Flagellin plus LPS versus untreated: human preterm infant intestinal organoid monolayers at 24 h

Ileal organoids derived from a preterm infant were grown as epithelial monolayers in an anaerobic co-culture system that recreates the gut's oxygen gradient. Flagellin and lipopolysaccharide (LPS), bacterial molecules recognised by TLR5 and TLR4, were added together to the apical side at high concentrations for 24 h and compared with untreated monolayers.

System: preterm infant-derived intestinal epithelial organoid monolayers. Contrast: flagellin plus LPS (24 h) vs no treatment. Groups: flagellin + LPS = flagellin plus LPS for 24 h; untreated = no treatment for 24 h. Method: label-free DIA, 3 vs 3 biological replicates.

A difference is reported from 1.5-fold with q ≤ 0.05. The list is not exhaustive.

Of 6324 proteins tested, 2 were higher and none lower in “flagellin + LPS” than in “untreated”.

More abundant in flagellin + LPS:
RMDN2: 2.1x, 3/3 agree; DUOX2: 1.6x, 3/3 agree.

Dual oxidase 2 (DUOX2), an epithelial enzyme that produces hydrogen peroxide for mucosal defence and is induced by microbial signals, is among the very few proteins that rise. A proteome this quiet at 24 h fits a transient inflammatory response that has largely subsided by this point.